**Gallus gallus RPL3 (Large ribosomal subunit protein uL3)**

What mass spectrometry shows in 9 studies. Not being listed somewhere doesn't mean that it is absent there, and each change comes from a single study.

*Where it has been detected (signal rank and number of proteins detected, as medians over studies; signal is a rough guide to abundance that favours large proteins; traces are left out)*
- bursa of Fabricius (Gallus gallus with Reticuloendotheliosis virus): no. 45 of 5600 (1 study)
- chondrogenic micromass culture: no. 120 of 5900 (1 study)
- midbrain: no. 150 of 5800 (1 study)
- DT40 cells: no. 310 of 5100 (2 studies, 160 to 460)
- liver: no. 250 of 3300 (2 studies, 130 to 370)
- skeletal muscle: no. 250 of 1000 (1 study)
- brain: no. 660 of 6300 (1 study)

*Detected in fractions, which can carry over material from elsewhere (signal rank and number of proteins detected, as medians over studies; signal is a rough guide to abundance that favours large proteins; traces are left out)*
- DT40 cells, chromatin: no. 230 of 4200 (1 study)

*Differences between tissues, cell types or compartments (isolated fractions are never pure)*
- Gallus gallus embryo cells; migrasomes (collagen) vs cell body: 2.2x higher (n=3)